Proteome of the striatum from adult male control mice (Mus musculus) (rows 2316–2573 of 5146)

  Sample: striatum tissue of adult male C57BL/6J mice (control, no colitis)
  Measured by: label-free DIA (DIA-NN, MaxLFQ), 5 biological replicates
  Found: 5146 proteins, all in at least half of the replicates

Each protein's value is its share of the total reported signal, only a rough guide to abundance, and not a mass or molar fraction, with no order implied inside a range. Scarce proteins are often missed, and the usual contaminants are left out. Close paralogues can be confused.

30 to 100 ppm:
  Acbd3 – Golgi resident protein GCP60 [Q8BMP6]
  Acsf3 – Malonate--CoA ligase ACSF3, mitochondrial [Q3URE1]
  Acy3 – N-acyl-aromatic-L-amino acid amidohydrolase (carboxylate-forming) [Q91XE4]
  Ago1 – Protein argonaute-1 [Q8CJG1]
  Aip – AH receptor-interacting protein [O08915]
  Akap10 – A-kinase anchor protein 10, mitochondrial [O88845]
  Aldh3a2 – Aldehyde dehydrogenase family 3 member A2 [P47740]
  Ankhd1 – Ankyrin repeat and KH domain-containing 1 [E9PUR0]
  Apmap – Adipocyte plasma membrane-associated protein [Q9D7N9]
  Arfgap2 – ADP-ribosylation factor GTPase-activating protein 2 [Q99K28]
  Arfgef2 – Brefeldin A-inhibited guanine nucleotide-exchange protein 2 [A2A5R2]
  Arhgap23 – Rho GTPase-activating protein 23 [Q69ZH9]
  Arhgef11 – Rho guanine nucleotide exchange factor (GEF) 11 [Q68FM7]
  Arl2bp – ADP-ribosylation factor-like protein 2-binding protein [Q9D385]
  Armh3 – Armadillo-like helical domain-containing protein 3 [Q6PD19]
  Arpin – Arpin [Q9D0A3]
  Asap2 – Arf-GAP with SH3 domain, ANK repeat and PH domain-containing protein 2 [Q7SIG6]
  Atg2b – Autophagy-related protein 2 homolog B [Q80XK6]
  Atg5 – Autophagy protein 5 [Q99J83]
  Bcam – Basal cell adhesion molecule [Q9R069]
  C2cd4c – C2 calcium-dependent domain-containing protein 4C [Q5HZI2]
  Cad – Multifunctional protein CAD [B2RQC6]
  Cald1 – Caldesmon 1 [E9QA16]
  Camk2b – Calcium/calmodulin-dependent protein kinase type II subunit beta [P28652]
  Cat – Catalase [P24270]
  Ccar1 – Cell division cycle and apoptosis regulator protein 1 [Q8CH18]
  Ccdc9 – Coiled-coil domain-containing protein 9 [Q8VC31]
  Cdk11b – Cyclin-dependent kinase 11B [P24788]
  Cdk14 – Cyclin-dependent kinase 14 [O35495]
  Chga – Chromogranin-A [P26339]
  Chn1 – N-chimaerin [Q91V57]
  Clic1 – Chloride intracellular channel protein 1 [Q9Z1Q5]
  Clns1a – Methylosome subunit pICln [Q61189]
  Cmtr1 – Cap-specific mRNA (nucleoside-2'-O-)-methyltransferase 1 [Q9DBC3]
  Cnot3 – CCR4-NOT transcription complex subunit 3 [Q8K0V4]
  Cnpy2 – Protein canopy homolog 2 [Q9QXT0]
  Cog5 – Conserved oligomeric Golgi complex subunit 5 [Q8C0L8]
  Commd9 – COMM domain-containing protein 9 [Q8K2Q0]
  Crip2 – Cysteine-rich protein 2 [Q9DCT8]
  Crppa – D-ribitol-5-phosphate cytidylyltransferase [Q5RJG7]
  Csad – Cysteine sulfinic acid decarboxylase [Q9DBE0]
  Csk – Tyrosine-protein kinase CSK [P41241]
  Csnk2b – Casein kinase II subunit beta [P67871]
  Cstf1 – Cleavage stimulation factor subunit 1 [Q99LC2]
  Cth – Cystathionine gamma-lyase [Q8VCN5]
  Ctnnb1 – Catenin beta-1 [Q02248]
  Ctsz – Cathepsin Z [Q9WUU7]
  Cuta – Protein CutA [Q9CQ89]
  Dab1 – Disabled homolog 1 [P97318]
  Dcun1d1 – DCN1-like protein 1 [Q9QZ73]
  Ddhd1 – Phospholipase DDHD1 [Q80YA3]
  Ddost – Dolichyl-diphosphooligosaccharide--protein glycosyltransferase 48 kDa subunit [O54734]
  Dennd4b – DENN domain-containing protein 4B [Q3U1Y4]
  Dgkg – Diacylglycerol kinase gamma [Q91WG7]
  Dlgap4 – Disks large-associated protein 4 [B1AZP2]
  Dock1 – Dedicator of cytokinesis protein 1 [Q8BUR4]
  Dusp28 – Dual specificity phosphatase 28 [Q8BTR5]
  Edc4 – Enhancer of mRNA-decapping protein 4 [Q3UJB9]
  Eef1akmt2 – EEF1A lysine methyltransferase 2 [Q9D853]
  Eif2b4 – Translation initiation factor eIF2B subunit delta [Q61749]
  Emc2 – ER membrane protein complex subunit 2 [Q9CRD2]
  Etnppl – Ethanolamine-phosphate phospho-lyase [Q8BWU8]
  Ewsr1 – RNA-binding protein EWS [Q61545]
  Exosc9 – Exosome complex component RRP45 [Q9JHI7]
  Fam98c – Family with sequence similarity 98, member C [E9PYD1]
  Farp1 – FERM, ARHGEF and pleckstrin domain-containing protein 1 [F8VPU2]
  Fdx2 – Ferredoxin-2, mitochondrial [Q9CPW2]
  Fga – Fibrinogen alpha chain [E9PV24]
  Fmnl1 – Formin-like protein 1 [Q9JL26]
  Fry – Protein furry homolog [E9Q8I9]
  Galt – Galactose-1-phosphate uridylyltransferase [Q03249]
  Garnl3 – GTPase-activating Rap/Ran-GAP domain-like protein 3 [Q3V0G7]
  Gbf1 – Golgi-specific brefeldin A-resistance guanine nucleotide exchange factor 1 [Q6DFZ1]
  Gemin5 – Gem-associated protein 5 [Q8BX17]
  Gfod1 – Glucose-fructose oxidoreductase domain-containing protein 1 [Q3UHD2]
  Gopc – Golgi-associated PDZ and coiled-coil motif-containing protein [Q8BH60]
  Grk3 – G protein-coupled receptor kinase 3 [Q3UYH7]
  Gys1 – Glycogen [starch] synthase, muscle [Q9Z1E4]
  Hars2 – Histidine--tRNA ligase, mitochondrial [Q99KK9]
  Heatr5b – HEAT repeat-containing protein 5B [Q8C547]
  Hnrnpul1 – Heterogeneous nuclear ribonucleoprotein U-like protein 1 [Q8VDM6]
  Ift22 – Intraflagellar transport protein 22 homolog [Q9DAI2]
  Ilf3 – Interleukin enhancer-binding factor 3 [Q9Z1X4]
  Immt – MICOS complex subunit Mic60 [Q8CAQ8]
  Ipo13 – Importin-13 [Q8K0C1]
  Itfg2 – KICSTOR complex protein ITFG2 [Q91WI7]
  Kif5a – Kinesin heavy chain isoform 5A [P33175]
  Krit1 – Krev interaction trapped protein 1 [Q6S5J6]
  Ksr1 – Kinase suppressor of Ras 1 [Q61097]
  Larp6 – La-related protein 6 [Q8BN59]
  Larp7 – La-related protein 7 [Q05CL8]
  Lars2 – Probable leucine--tRNA ligase, mitochondrial [Q8VDC0]
  Ldah – Lipid droplet-associated hydrolase [Q8BVA5]
  Lin7b – Protein lin-7 homolog B [O88951]
  Lman1 – Protein ERGIC-53 [Q9D0F3]
  Lrba – Lipopolysaccharide-responsive and beige-like anchor protein [Q9ESE1]
  Lrrc57 – Leucine-rich repeat-containing protein 57 [Q9D1G5]
  Lrsam1 – E3 ubiquitin-protein ligase LRSAM1 [Q80ZI6]
  Maob – Amine oxidase [flavin-containing] B [Q8BW75]
  Mast1 – Microtubule-associated serine/threonine-protein kinase 1 [Q9R1L5]
  Mical1 – [F-actin]-monooxygenase MICAL1 [Q8VDP3]
  Mindy2 – Ubiquitin carboxyl-terminal hydrolase MINDY-2 [Q6PDI6]
  Mpdu1 – Mannose-P-dolichol utilization defect 1 protein [Q9R0Q9]
  Mpst – 3-mercaptopyruvate sulfurtransferase [Q99J99]
  Mrpl47 – Large ribosomal subunit protein uL29m [Q8K2Y7]
  Mtdh – Protein LYRIC [Q80WJ7]
  Mtmr9 – Myotubularin-related protein 9 [Q9Z2D0]
  Mtrex – Exosome RNA helicase MTR4 [Q9CZU3]
  Mug1 – Murinoglobulin-1 [P28665]
  Mvk – Mevalonate kinase [Q9R008]
  Myh14 – Myosin-14 [Q6URW6]
  Ndufa9 – NADH dehydrogenase [ubiquinone] 1 alpha subcomplex subunit 9, mitochondrial [Q9DC69]
  Ndufs8 – NADH dehydrogenase [ubiquinone] iron-sulfur protein 8, mitochondrial [Q8K3J1]
  Necap2 – Adaptin ear-binding coat-associated protein 2 [Q9D1J1]
  Niban2 – Protein Niban 2 [Q8R1F1]
  Nolc1 – Nucleolar and coiled-body phosphoprotein 1 [E9Q5C9]
  Nt5c1a – Cytosolic 5'-nucleotidase 1A [A3KFX0]
  Nt5dc3 – 5'-nucleotidase domain-containing protein 3 [Q3UHB1]
  Nudt16 – U8 snoRNA-decapping enzyme [Q6P3D0]
  Nudt18 – 8-oxo-dGDP phosphatase NUDT18 [Q3U2V3]
  Osbpl6 – Oxysterol-binding protein-related protein 6 [Q8BXR9]
  Pacs2 – Phosphofurin acidic cluster sorting protein 2 [Q3V3Q7]
  Palm – Paralemmin-1 [Q9Z0P4]
  Pcyt1a – Choline-phosphate cytidylyltransferase A [P49586]
  Pde4a – 3',5'-cyclic-AMP phosphodiesterase 4A [O89084]
  Pde4b – Phosphodiesterase [B1AWC9]
  Pde4d – 3',5'-cyclic-AMP phosphodiesterase 4D [Q01063]
  Pdia4 – Protein disulfide-isomerase A4 [P08003]
  Pfdn2 – Prefoldin subunit 2 [O70591]
  Pgm2 – Phosphopentomutase [Q7TSV4]
  Plekhf2 – Pleckstrin homology domain-containing family F member 2 [Q91WB4]
  Pmm2 – Phosphomannomutase 2 [Q9Z2M7]
  Polr2h – DNA-directed RNA polymerases I, II, and III subunit RPABC3 [Q923G2]
  Ppat – Amidophosphoribosyltransferase [Q8CIH9]
  Ppig – Peptidyl-prolyl cis-trans isomerase G [A2AR02]
  Ppip5k1 – Inositol hexakisphosphate and diphosphoinositol-pentakisphosphate kinase 1 [A2ARP1]
  Ppm1g – Protein phosphatase 1G [Q61074]
  Ppp1r3f – Protein phosphatase 1 regulatory subunit 3F [Q9JIG4]
  Ppp4r3a – Serine/threonine-protein phosphatase 4 regulatory subunit 3A [Q6P2K6]
  Ppp4r4 – Serine/threonine-protein phosphatase 4 regulatory subunit 4 [Q8C0Y0]
  Prkaa2 – 5'-AMP-activated protein kinase catalytic subunit alpha-2 [Q8BRK8]
  Prpf6 – Pre-mRNA-processing factor 6 [Q91YR7]
  Prrt2 – Proline-rich transmembrane protein 2 [E9PUL5]
  Psmb8 – Proteasome subunit beta type-8 [P28063]
  Psmd4 – 26S proteasome non-ATPase regulatory subunit 4 [O35226]
  Pus7 – Pseudouridylate synthase 7 homolog [Q91VU7]
  Q922M7 – Ashwin
  QNG1 – Queuosine 5'-phosphate N-glycosylase/hydrolase [G3X8U3]
  Rab33a – Ras-related protein Rab-33A [P97950]
  Ralgapb – Ral GTPase-activating protein subunit beta [Q8BQZ4]
  Rasa1 – RAS p21 protein activator 1 [E9PYG6]
  Rbm10 – RNA-binding protein 10 [Q99KG3]
  Rbm8a – RNA-binding protein 8A [Q9CWZ3]
  Rcc1 – Regulator of chromosome condensation [Q8VE37]
  Rhoa – Transforming protein RhoA [Q9QUI0]
  Rpl18a – Large ribosomal subunit protein eL20 [P62717]
  Rprd1b – Regulation of nuclear pre-mRNA domain-containing protein 1B [Q9CSU0]
  Rps15 – Small ribosomal subunit protein uS19 [P62843]
  Rps6ka3 – Ribosomal protein S6 kinase alpha-3 [P18654]
  Rundc3a – RUN domain-containing protein 3A [O08576]
  Sae1 – SUMO-activating enzyme subunit 1 [Q9R1T2]
  Sardh – Sarcosine dehydrogenase, mitochondrial [Q99LB7]
  Sash1 – SAM and SH3 domain-containing protein 1 [P59808]
  Scamp3 – Secretory carrier-associated membrane protein 3 [O35609]
  Scn2a – Sodium channel protein type 2 subunit alpha [B1AWN6]
  Sephs1 – Selenide, water dikinase 1 [Q8BH69]
  Sf3b6 – Splicing factor 3B subunit 6 [P59708]
  Sin3a – Paired amphipathic helix protein Sin3a [Q60520]
  Slc17a6 – Vesicular glutamate transporter 2 [Q8BLE7]
  Slc2a3 – Solute carrier family 2, facilitated glucose transporter member 3 [P32037]
  Slc8a1 – Sodium/calcium exchanger 1 [P70414]
  Slc8a2 – Sodium/calcium exchanger 2 [Q8K596]
  Slmap – Sarcolemmal membrane-associated protein [Q3URD3]
  Smarcb1 – SWI/SNF-related matrix-associated actin-dependent regulator of chromatin subfamily B member 1 [Q9Z0H3]
  Snrk – SNF-related serine/threonine-protein kinase [Q8VDU5]
  Snrnp40 – U5 small nuclear ribonucleoprotein 40 kDa protein [Q6PE01]
  Sorbs1 – Sorbin and SH3 domain-containing protein 1 [Q62417]
  Spast – Spastin [Q9QYY8]
  Spire1 – Protein spire homolog 1 [Q52KF3]
  Sptbn4 – Spectrin beta chain [E9PX29]
  Stam2 – Signal transducing adapter molecule 2 [O88811]
  Stxbp5 – Syntaxin-binding protein 5 [Q8K400]
  Supv3l1 – ATP-dependent RNA helicase SUPV3L1, mitochondrial [Q80YD1]
  Tab1 – TGF-beta-activated kinase 1 and MAP3K7-binding protein 1 [Q8CF89]
  Taok1 – Serine/threonine-protein kinase TAO1 [Q5F2E8]
  Tbc1d5 – TBC1 domain family member 5 [Q80XQ2]
  Tecr – Very-long-chain enoyl-CoA reductase [Q9CY27]
  Tgm2 – Protein-glutamine gamma-glutamyltransferase 2 [P21981]
  Thtpa – Thiamine-triphosphatase [Q8JZL3]
  Tnks1bp1 – 182 kDa tankyrase-1-binding protein [P58871]
  Tpmt – Thiopurine S-methyltransferase [O55060]
  Trappc4 – Trafficking protein particle complex subunit 4 [Q9ES56]
  Trappc8 – Trafficking protein particle complex 8 [A0A286YCX6]
  Txndc5 – Thioredoxin domain-containing protein 5 [Q91W90]
  Ubxn7 – UBX domain-containing protein 7 [Q6P5G6]
  Uggt1 – UDP-glucose:glycoprotein glucosyltransferase 1 [Q6P5E4]
  Upf3b – UPF3 regulator of nonsense transcripts homolog B (yeast) [Q3ULL6]
  Uqcrfs1 – Cytochrome b-c1 complex subunit Rieske, mitochondrial [Q9CR68]
  Usp24 – Ubiquitin carboxyl-terminal hydrolase 24 [B1AY13]
  Usp32 – Ubiquitin carboxyl-terminal hydrolase 32 [F8VPZ3]
  Vps13a – Intermembrane lipid transfer protein VPS13A [Q5H8C4]
  Vwa5a – von Willebrand factor A domain-containing protein 5A [Q99KC8]
  Wbp11 – WW domain-binding protein 11 [Q923D5]
  Xrn2 – 5'-3' exoribonuclease 2 [Q9DBR1]
  Zc3h7b – Zinc finger CCCH type-containing 7B [F8VPP8]
  Zdhhc17 – Palmitoyltransferase ZDHHC17 [Q80TN5]
  Znfx1 – NFX1-type zinc finger-containing protein 1 [Q8R151]

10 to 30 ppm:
  Acsl3 – Fatty acid CoA ligase Acsl3 [Q9CZW4]
  Adnp – Activity-dependent neuroprotector homeobox protein [Q9Z103]
  Akt3 – RAC-gamma serine/threonine-protein kinase [Q9WUA6]
  Anapc5 – Anaphase-promoting complex subunit 5 [Q8BTZ4]
  Ap3s1 – AP-3 complex subunit sigma-1 [Q9DCR2]
  Arhgef17 – Rho guanine nucleotide exchange factor 17 [Q80U35]
  Arhgef6 – Rho guanine nucleotide exchange factor 6 [Q8K4I3]
  BC017158 – cDNA sequence BC017158 [A0A0R4J0B5]
  Bin2 – Bridging integrator 2 [D3Z6Q9]
  Castor2 – Cytosolic arginine sensor for mTORC1 subunit 2 [Q8CAB8]
  Cbx5 – Chromobox protein homolog 5 [Q61686]
  Cryzl2 – Quinone oxidoreductase-like protein 2 [Q3UNZ8]
  Cyb5r3 – NADH-cytochrome b5 reductase 3 [Q9DCN2]
  Dffa – DNA fragmentation factor subunit alpha [O54786]
  Dpp9 – Dipeptidyl peptidase 9 [Q8BVG4]
  Dym – Dymeclin [Q8CHY3]
  Fsd1l – FSD1-like protein [Q8BYN5]
  Gcc1 – GRIP and coiled-coil domain-containing protein 1 [Q9D4H2]
  Gnai2 – Guanine nucleotide-binding protein G(i) subunit alpha-2 [P08752]
  Gpsm1 – G-protein-signaling modulator 1 [Q6IR34]
  Gtf2i – General transcription factor II-I [Q9ESZ8]
  Haghl – Hydroxyacylglutathione hydrolase-like protein [Q9DB32]
  Hdac4 – Histone deacetylase 4 [Q6NZM9]
  Hdac5 – Histone deacetylase 5 [Q9Z2V6]
  Hspa12b – Heat shock 70 kDa protein 12B [Q9CZJ2]
  Klc4 – Kinesin light chain 4 [Q9DBS5]
  Lpin2 – Phosphatidate phosphatase LPIN2 [Q99PI5]
  Mad1l1 – Mitotic spindle assembly checkpoint protein MAD1 [Q9WTX8]
  Map9 – Microtubule-associated protein 9 [Q3TRR0]
  Mrpl4 – Large ribosomal subunit protein uL4m [Q9DCU6]
  Mydgf – Myeloid-derived growth factor [Q9CPT4]
  Myo6 – Unconventional myosin-VI [Q64331]
  Nemf – Ribosome quality control complex subunit NEMF [Q8CCP0]
  Nudt16l1 – Tudor-interacting repair regulator protein [Q8VHN8]
  Pank1 – Pantothenate kinase 1 [Q8K4K6]
  Plcd1 – 1-phosphatidylinositol 4,5-bisphosphate phosphodiesterase delta-1 [Q8R3B1]
  Prpf40a – Pre-mRNA-processing factor 40 homolog A [Q9R1C7]
  Ralgps2 – Ras-specific guanine nucleotide-releasing factor RalGPS2 [Q9ERD6]
  Rapgef1 – Rap guanine nucleotide exchange factor (GEF) 1 [Q3UGX8]
  Ripor1 – Rho family-interacting cell polarization regulator 1 [Q68FE6]
  Rmc1 – Regulator of MON1-CCZ1 complex [Q8VC42]
  Rps6kb1 – Ribosomal protein S6 kinase beta-1 [Q8BSK8]
  Smc1a – Structural maintenance of chromosomes protein 1A [Q9CU62]
  Specc1 – Cytospin-B [Q5SXY1]
  Tbk1 – Serine/threonine-protein kinase TBK1 [Q9WUN2]
  Tdrp – Testis development-related protein [Q8C5P7]
  Thrap3 – Thyroid hormone receptor-associated protein 3 [Q569Z6]
  Vps26c – Vacuolar protein sorting-associated protein 26C [O35075]
  Vps35l – VPS35 endosomal protein-sorting factor-like [Q8BWQ6]
  Zer1 – Protein zer-1 homolog [Q80ZJ6]
  Zfyve19 – Abscission/NoCut checkpoint regulator [Q9DAZ9]